# Mus musculus Smpd1 – Sphingomyelin phosphodiesterase

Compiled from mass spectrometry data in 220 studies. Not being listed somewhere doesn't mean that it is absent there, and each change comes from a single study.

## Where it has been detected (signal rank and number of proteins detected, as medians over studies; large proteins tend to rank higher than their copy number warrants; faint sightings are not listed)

- gonadal white adipocytes [#1100 of 7600 (1 study)]
- urine [#650 of 2000 (1 study)]
- MIN6 cells [#1500 of 8300 (1 study)]
- tear fluid [#590 of 1300 (2 studies, 410 to 760)]
- cortex [#1400 of 6700 (1 study)]
- hippocampal CA pyramidal cell layer [#1200 of 3800 (1 study)]
- blastocyst [#1300 of 4200 (3 studies, 1000 to 1600)]
- saliva [#1100 of 2700 (1 study)]
- microglia [#1700 of 6000 (9 studies, middle half 1400 to 2000)]
- cerebrospinal fluid [#980 of 1900 (3 studies, 710 to 1000)]
- paw skin [#2000 of 6900 (2 studies, 1800 to 2100)]
- astrocytes [#2000 of 6800 (2 studies, 1900 to 2100)]
- dentate gyrus granule cell layer [#1500 of 3700 (1 study)]
- hippocampal neurons [#2300 of 7300 (2 studies, 1600 to 3000)]
- pancreatic islets [#2700 of 8400 (3 studies, 2600 to 4000)]
- ventral tegmental area [#1700 of 3200 (1 study)]
- osteoclasts [#1800 of 3400 (1 study)]
- B16 cells [#2300 of 5600 (1 study)]
- primary neurons [#3000 of 9200 (1 study)]
- RAW264.7 cells [#1600 of 2800 (1 study)]
- mini-oocytes [#2400 of 6000 (1 study)]
- cortical neurons [#2600 of 6000 (5 studies, 1300 to 4200)]
- reprogrammed hepatocytes [#2100 of 3800 (1 study)]
- full-grown oocytes [#2200 of 4200 (1 study)]
- cortical cultures [#2300 of 4200 (1 study)]
- left ventricle [#2500 of 4800 (3 studies, 1900 to 3100)]
- cardiomyocytes [#2700 of 5800 (2 studies, 2100 to 3400)]
- cultured hippocampal neurons [#2400 of 4400 (1 study)]
- right ventricle [#2500 of 4800 (2 studies, 2000 to 3100)]
- midbrain [#2600 of 5100 (1 study)]
- embryonic fibroblasts [#3300 of 8200 (5 studies, 2400 to 5400)]
- spinal cord [#2200 of 3500 (3 studies, 1200 to 3100)]
- cortico-hippocampal neurons [#2300 of 3800 (1 study)]
- liver endothelial cells [#2400 of 4100 (1 study)]
- forebrain [#3300 of 7600 (1 study)]
- calvarial osteoblasts [#2600 of 4800 (1 study)]
- heart left ventricle [#2700 of 5100 (2 studies, 2100 to 3300)]
- brain endothelial cells [#2800 of 5500 (3 studies, 2300 to 3200)]
- lung tumor [#2800 of 5500 (1 study)]
- cortical cultures (Mus musculus with Human alphaherpesvirus 1) [#2500 of 4100 (1 study)]
- hippocampus [#3000 of 5900 (16 studies, middle half 2600 to 3700)]
- spinal cord stem cell cultures [#2800 of 4900 (1 study)]
- tenocytes [#3100 of 6200 (1 study)]
- gonadal adipose tissue [#3200 of 6400 (1 study)]
- nucleus accumbens [#2900 of 5400 (1 study)]
- spinal cord neural stem cells [#2900 of 5400 (1 study)]
- cortical astrocytes [#3200 of 6500 (1 study)]
- podocytes [#3500 of 7400 (1 study)]
- heart [#2800 of 4900 (11 studies, middle half 2500 to 3100)]
- cerebellum [#3300 of 6700 (4 studies, 2500 to 4300)]
- brain [#3200 of 6300 (22 studies, middle half 2900 to 3700)]
- forebrain excitatory neurons [#2800 of 4700 (1 study)]
- hypothalamus [#3400 of 6700 (4 studies, 2700 to 4200)]
- prefrontal cortex [#3300 of 6200 (3 studies, 3200 to 3800)]
- cerebral cortex [#3500 of 6900 (6 studies, 2400 to 4600)]
- neural retina [#3300 of 6200 (2 studies, 2900 to 3700)]
- spinal cord macrophages [#3900 of 8400 (1 study)]
- C2C12 cells [#3600 of 7200 (1 study)]
- striatum [#3600 of 7200 (4 studies, 2900 to 5500)]
- fibroblasts [#3900 of 7900 (1 study)]
- brown adipose tissue [#3200 of 5400 (4 studies, 1700 to 4000)]
- hepatoma cells [#4100 of 8600 (1 study)]
- stomach [#4000 of 7700 (3 studies, 3300 to 5100)]
- subcutaneous white adipose tissue [#3500 of 5900 (2 studies, 3200 to 3800)]
- retina [#3900 of 7300 (3 studies, 3600 to 4100)]
- liver [#3700 of 6400 (29 studies, middle half 3400 to 4200)]
- kidney [#3800 of 6600 (11 studies, middle half 3400 to 4500)]
- visceral adipose tissue [#4300 of 8700 (1 study)]
- left atrium [#3400 of 5300 (2 studies, 2900 to 3800)]
- neural progenitor cells [#3700 of 6300 (1 study)]
- skin fibroblasts [#3400 of 5400 (1 study)]
- large intestine [#4000 of 7300 (1 study)]
- mIMCD3 cells [#3500 of 5400 (1 study)]
- thalamus [#4500 of 8800 (1 study)]
- subcutaneous adipose tissue [#4500 of 8700 (1 study)]
- bone marrow-derived macrophages [#4200 of 7200 (2 studies, 3700 to 4600)]
- MII oocytes [#3600 of 5200 (2 studies, 3500 to 3600)]
- cancer-associated fibroblasts [#3800 of 5500 (1 study)]
- muscle stem cells [#4200 of 6900 (1 study)]
- CD8+ T cells [#4300 of 6900 (4 studies, 3700 to 5000)]
- bEnd.3 cells [#3800 of 5600 (1 study)]
- dorsal root ganglion [#5000 of 8800 (2 studies, 4800 to 5100)]
- T cells [#4700 of 7400 (1 study)]
- Th2 cells [#4600 of 7200 (1 study)]
- testis [#4700 of 7200 (1 study)]
- lung [#5000 of 7900 (5 studies, 3800 to 5500)]
- kidney glomerulus [#5300 of 8800 (1 study)]
- B16-F10 cells [#5000 of 7400 (1 study)]
- somites [#5300 of 7800 (1 study)]
- posterior presomitic mesoderm [#5300 of 7800 (1 study)]
- anterior presomitic mesoderm [#5400 of 7800 (1 study)]
- ovary [#5400 of 7900 (1 study)]
- glomeruli [#6500 of 9700 (1 study)]

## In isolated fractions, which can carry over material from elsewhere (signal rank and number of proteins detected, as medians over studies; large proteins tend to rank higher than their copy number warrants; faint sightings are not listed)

- brain endothelial cells, culture medium [#390 of 2000 (1 study)]
- 9091 pancreatic cancer cells, culture medium [#600 of 2700 (1 study)]
- 8661 pancreatic cancer cells, culture medium [#600 of 2600 (1 study)]
- bone marrow, membranes [#1300 of 8900 (1 study)]

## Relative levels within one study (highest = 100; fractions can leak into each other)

- blastocyst 100, morula 23, 4-cell embryo 16, 8-cell embryo 16, down to late 1-cell embryo 11
- heart 100, brain 90, stomach 66, gonadal adipose tissue 59, down to skeletal muscle 28
- paw skin 100, dorsal spinal cord 29, dorsal root ganglion 23

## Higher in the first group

- primary adult astrocyte cultures from cortex of adult C57BL/6J mice | urban PM0.2 (50 µg/ml, 24 h) vs vehicle | 2.7× (n=5)
- mouse C3H10T1/2 cells | Acly shRNA knockdown vs control | 1.8× (n=3)
- cerebrospinal fluid of 3-month-old C57BL/6J mice | pexidartinib (PLX3397) microglia depletion vs untreated control | 2.5× (n=9)
- mouse embryonic fibroblasts and early iPSC colonies during reprogramming with Yamanaka factors | day 3 vs day 0 of reprogramming, CYLD-deficient | 1.9× (n=3)
- conditioned Opti-MEM medium (secretome) of doxycycline-induced Cas9 mouse embryonic fibroblasts | Dmxl1 and Dmxl2 double knockout vs control sgRNA | 3.4× (n=5)
- cytoplasmic fraction of livers from 3-month-old C57BL/6 mice | p62 S351A knock-in vs p62 wild type, both with hepatocyte Atg7 knockout | 2.1×
- cytoplasmic fraction of livers from 3-month-old C57BL/6 mice | p62 T352A knock-in vs p62 wild type, both with hepatocyte Atg7 knockout | 2.4×
- liver of adult male CD2F1 mice | C26 tumour-bearing cachexia vs PBS control, both vehicle-treated | 1.6× (n=4)
- quiescent primary lung fibroblasts from mice, grown to confluence in culture | 450 mOsm/l medium vs 350 mOsm/l control, both at 37 °C | 2.2× (n=2)
- oocytes isolated from mouse ovaries | postnatal day 5 vs day 2 | 2.2× (n=6)
- sorted male germ cells from mouse testis | zygotene vs leptotene spermatocytes | 2.5× (n=3)
- sorted male germ cells from mouse testis | early pachytene vs zygotene spermatocytes | 1.6× (n=3)
- murine T cells | hypoxia vs normoxia, wild type | 1.5× (n=4)

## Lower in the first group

- secreted proteins in concentrated culture supernatant of mouse 9091 pancreatic cancer cells | trametinib plus nintedanib (3 days) vs untreated | 2.5× (n=3)
- secreted proteins in concentrated culture supernatant of mouse 9091 pancreatic cancer cells | trametinib plus nintedanib (7 days) vs untreated | 2.5× (n=3)
- single pre-implantation mouse embryos | FOXO inhibitor vs none, both with L-carnitine under mTOR inhibitor for 5 days | 2.3× (n=5)
- blood plasma of aged female C57BL/6J mice | HFpEF model (high-fat diet plus angiotensin II, vehicle) vs sham control on chow | 1.7× (n=6)
- FACS-sorted blood progenitor cells from mice | GATA-2 -77 enhancer mutant vs wild type | 1.6× (n=3)
- primary CD4+ T cells from mice transduced with an empty vector | CD3/CD28 activation for 24 h vs non-stimulated, empty vector | 2.3× (n=4)
- primary CD4+ T cells from mice transduced with an empty vector | CD3/CD28 activation for 48 h vs non-stimulated, empty vector | 2.4× (n=4)
- immortalized adult-derived mouse microglial (IMG) cells | LPS (24 h) vs untreated, in wild type cells | 1.5× (n=3)
- immortalized adult-derived mouse microglial (IMG) cells | LPS (24 h) vs untreated, in Kdm5b knockout cells | 1.7× (n=3)
- mitochondria isolated from liver of adult C3H/HeJ mice | DEN-induced tumor vs saline-treated liver | 2.4× (n=8)
- liver of mice fed a choline-deficient, L-amino acid-defined, high-fat diet | CGI-58 ASO vs control ASO, both on CDAHFD | 1.6× (n=6)
- liver of mice | advanced NASH (fibrotic) vs normal | 1.6× (n=8)
- cytoplasmic fraction of livers from 3-month-old C57BL/6 mice | hepatocyte-specific Atg7 knockout vs control | 2.4×
- mouse MBEC4 brain microvascular endothelial cells | low arginine vs normal arginine medium, both with GCN2iB | 1.6× (n=3)
- allograft tumors of mouse melanoma cells grown in C57BL/6 mice | Ndufs4 knockout vs non-targeting control | 1.5× (n=4)
- acutely isolated (CD11b MACS) microglia from mice | Cln3Δex7/8 homozygous vs control, at 3 months of age | 1.9× (n=5)
- acutely isolated (CD11b MACS) microglia from mice | Cln3Δex7/8 homozygous vs control, at 12 months of age | 1.8× (n=4)
- pancreatic islets of female mice | beta-cell Vps41 knockout vs floxed control | 1.9× (n=3)
- cultured NG2-positive pericytes from mouse skin | siRNA knockdown vs negative control siRNA | 2.1× (n=3)
- primary hepatocytes isolated from liver of adult male C57BL/6NTac mice and 2D-cultured vs liver of adult male C57BL/6NTac mice | 24 h 2D culture of primary hepatocytes vs whole liver | quantified only in Liver (n=8)
- tears of adult female mice | corneal abrasion (18 h) vs basal, in Pax6+/+ mice | 1.5× (n=5)

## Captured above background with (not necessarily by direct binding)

- anti-HA pull-downs from immortalized mouse embryonic fibroblasts | LysoTag lysosome IP vs mock IP, wild-type VPS35 | 40× (n=6)
- anti-HA pull-downs from immortalized mouse embryonic fibroblasts | LysoTag lysosome IP vs mock IP, VPS35 D620N | 36× (n=6)
- anti-HA pull-downs from homozygous VPS35 D620N knock-in mouse embryonic fibroblasts | LysoTag lysosome IP vs mock IP | 18× (n=6)
- lysosome immunoprecipitates from liver of adult mice | LysoTag (L+) lysosome IP vs control (L-) IP | 120× (n=3)
- anti-HA lysosome immunoprecipitates from mouse Neuro-2a neuroblastoma cells | TMEM192-3xHA anti-HA LysoIP vs untagged background, cells without human APOE | 10× (n=3)

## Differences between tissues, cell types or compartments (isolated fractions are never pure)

- Mus musculus | kidney vs brain | 1.5× lower (n=2)